**Myoz1 Myozenin 1, Rattus norvegicus [D4A7U8]**

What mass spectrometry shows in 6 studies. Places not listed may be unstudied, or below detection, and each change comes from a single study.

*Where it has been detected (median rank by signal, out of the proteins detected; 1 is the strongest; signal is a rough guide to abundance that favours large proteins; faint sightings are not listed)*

plantaris muscle: rank 40 of 1100 (1 study)
skeletal muscle: rank 120 of 3400 (1 study)
tibialis anterior muscle: rank 81 of 640 (1 study)
cochlea: rank 1100 of 2000 (1 study)

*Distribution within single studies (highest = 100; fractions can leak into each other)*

skeletal muscle 100

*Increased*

neonatal rat ventricular myocytes in culture | Tbx18 transduction vs GFP transduction | 2.8× (n=5)

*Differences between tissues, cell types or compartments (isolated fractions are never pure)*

femoral bone tissue of rats | defect callus with scaffold vs contralateral bone, diabetic rats, 21 days | 2× higher (n=4)
Rattus norvegicus | leg muscle vs kidney | quantified only in leg muscle (n=4)